== ClC-b Chloride channel protein in Drosophila melanogaster ==

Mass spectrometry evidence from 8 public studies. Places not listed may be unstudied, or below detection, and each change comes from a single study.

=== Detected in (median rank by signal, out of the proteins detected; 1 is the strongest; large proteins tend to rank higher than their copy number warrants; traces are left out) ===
- S2R+ cells: no. 2300 of 4200 (1 study)
- prepupa: no. 3600 of 6900 (1 study)

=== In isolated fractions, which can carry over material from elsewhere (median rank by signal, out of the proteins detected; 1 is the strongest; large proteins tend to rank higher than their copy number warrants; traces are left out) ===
- S2 cells, lipid droplets: no. 1000 of 4100 (1 study)
- Kc167 cells, nucleus: no. 960 of 3600 (1 study)

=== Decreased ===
- P. entomophila infection (16 h) vs uninfected — dissected guts of adult male Drosophila melanogaster — 4.8× (n=5)
- P. entomophila infection (16 h) vs uninfected — dissected guts of adult female Drosophila melanogaster — 2.6× (n=5)
- salm knockdown vs wild type — indirect flight muscles of adult Drosophila melanogaster — 2.1× (n=2)

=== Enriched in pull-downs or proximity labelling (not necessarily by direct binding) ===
- cytosolic V5-TurboID vs lacZ without TurboID — NeutrAvidin pull-downs of biotinylated proteins from fat body of Drosophila melanogaster larvae 0 h after wing imaginal disc ablation — 4.3× (n=3)
- Golgi Mgat2-TurboID vs lacZ without TurboID — NeutrAvidin pull-downs of biotinylated proteins from fat body of non-ablated Drosophila melanogaster larvae, sampled at the 0 h time point — 10× (n=3)
- cytosolic V5-TurboID vs lacZ without TurboID — NeutrAvidin pull-downs of biotinylated proteins from fat body of non-ablated Drosophila melanogaster larvae, sampled at the 0 h time point — 27× (n=3)
- active TurboID-Rab2 Q65L vs inactive TurboID-Rab2 S20N — streptavidin pull-downs of biotinylated proteins from flies with pan-neuronal expression of TurboID-Rab2 — 16× (n=4)

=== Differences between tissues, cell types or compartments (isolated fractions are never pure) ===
- jump muscle vs flight muscle — Drosophila melanogaster — 5.3× lower (n=2)